**CRIF (Large ribosomal subunit protein mL64), Drosophila melanogaster**

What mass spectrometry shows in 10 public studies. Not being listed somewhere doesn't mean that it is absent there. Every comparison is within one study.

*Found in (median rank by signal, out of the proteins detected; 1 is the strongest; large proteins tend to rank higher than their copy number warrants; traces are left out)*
  flight muscle	no. 750 of 2200 (1 study)
  embryo	no. 1100 of 1600 (1 study)
  testis	no. 2400 of 5700 (1 study)
  larva	no. 3200 of 5000 (1 study)
  prepupa	no. 4500 of 6900 (1 study)

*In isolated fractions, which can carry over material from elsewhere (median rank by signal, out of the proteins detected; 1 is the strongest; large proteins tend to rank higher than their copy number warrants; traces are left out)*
  L2-4 cells, membranes	no. 1100 of 3900 (1 study)

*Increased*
  heterozygous atg2 mutation vs mtDNA mutator alone [whole third instar Drosophila melanogaster larvae]: 2x (n=4)
  heterozygous dilp1 mutation vs mtDNA mutator alone [whole third instar Drosophila melanogaster larvae]: 2x (n=4)
  Virilizer knockdown vs lacZ control knockdown [Drosophila S2R+ cells]: 1.7x (n=4)

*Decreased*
  P. entomophila infection (16 h) vs uninfected [dissected guts of adult male Drosophila melanogaster]: 1.6x (n=5)
  P. entomophila infection (16 h) vs uninfected [dissected guts of adult female Drosophila melanogaster]: 2.7x (n=5)
  POLγ exonuclease-deficient mtDNA mutator vs tamas wild-type control [whole third instar Drosophila melanogaster larvae]: 2.1x (n=4)

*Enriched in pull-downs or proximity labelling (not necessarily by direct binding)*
  Hrp48-GFP pull-down vs GFP alone [anti-GFP pull-downs from ovaries of transgenic Drosophila melanogaster flies]: quantified only in Hrp48 (n=3)

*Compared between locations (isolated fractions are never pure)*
  jump muscle vs flight muscle [Drosophila melanogaster]: 2.2x lower (n=2)